Title: I79_011259 (Insulin-like growth factor 2 mRNA-binding protein 2), Cricetulus griseus

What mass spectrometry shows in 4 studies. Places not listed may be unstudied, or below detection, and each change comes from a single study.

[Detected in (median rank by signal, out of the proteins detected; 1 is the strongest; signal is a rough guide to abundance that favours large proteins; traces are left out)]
  CHO-K1GS cells  #530 of 4700 (1 study)
  CHO-K1 cells  #660 of 4400 (3 studies, 340 to 690)

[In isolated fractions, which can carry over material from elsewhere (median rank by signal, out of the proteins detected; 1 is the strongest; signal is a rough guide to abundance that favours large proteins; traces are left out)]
  CHO cells, subcellular fractions pooled  #630 of 4600 (1 study)